**Polar metabolites in raw Honeoye strawberry (Fragaria x ananassa)**

Whole Honeoye strawberries from grocery stores were rinsed, chopped, freeze-dried and powdered before analysis. Hydrophilic small molecules were profiled by reversed-phase LC-MS in positive ion mode. This captures amino acids, amines and some vitamins, but not most sugars or the organic acids that give the fruit its taste.

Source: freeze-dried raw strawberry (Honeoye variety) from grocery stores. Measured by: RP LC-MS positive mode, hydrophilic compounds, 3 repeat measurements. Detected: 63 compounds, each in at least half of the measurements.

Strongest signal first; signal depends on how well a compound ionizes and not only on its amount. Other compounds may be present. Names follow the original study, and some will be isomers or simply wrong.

1. Glutamine
2. Asparagine
3. Alanine
4. Ascorbic acid
5. Serine
6. Threonine
7. Trigonelline
8. Aspartic acid
9. Methionine
10. S-Methylmethionine
11. Phosphate
12. Proline
13. Choline
14. Valine
15. Glycerophosphocholine
16. Tryptophan
17. beta-Alanine
18. N-Acetylglutamine
19. Glutathione
20. Nicotinic acid riboside
21. Cysteine
22. gamma-Glutamylglutamine
23. Adenosine
24. Glycine
25. Methionine sulfoxide
26. 3-Ureidopropionic acid
27. Procyanidin B1
28. Pyridoxine
29. Glycerophosphoethanolamine
30. Hydroxyproline
31. Citrulline
32. N-Acetylserine
33. N-Acetylglutamic acid
34. N-Acetylasparagine
35. Nicotinic acid
36. N-Acetylglucosamine or N-Acetylgalactosamine
37. 4-Guanidinobutanoic acid
38. Glycerol 3-phosphate
39. Spermidine
40. N,N,N-Trimethyl-alanylproline betaine
41. gamma-Glutamylalanine
42. 2-Hydroxyglutaric acid
43. N1-Acetylspermidine or N8-Acetylspermidine
44. Glycerophosphoserine (tentative)
45. S-Adenosylmethionine
46. Glutamic acid gamma-methyl ester
47. Nicotinamide riboside
48. CMP
49. 5'-Methylthioadenosine
50. Cysteinylglycine
51. Phenethylamine
52. Nicotinamide
53. Methionine sulfone
54. 3-Phosphoglyceric acid
55. Pyridoxal
56. Dimethylethanolamine
57. Homoserine lactone
58. N-Acetylarginine
59. Benzoyl-O-glucose
60. Kynurenine
61. beta-Guanidinopropionic acid
62. Phosphothreonine
63. N-alpha-Acetylornithine

Glutamine and asparagine, the two amide amino acids plants use to move and store nitrogen, give the strongest signals. Ascorbic acid (vitamin C) ranks high, as expected for strawberry, and the flavan-3-ol dimer procyanidin B1 is detected. S-methylmethionine, a plant-specific methionine derivative, also appears.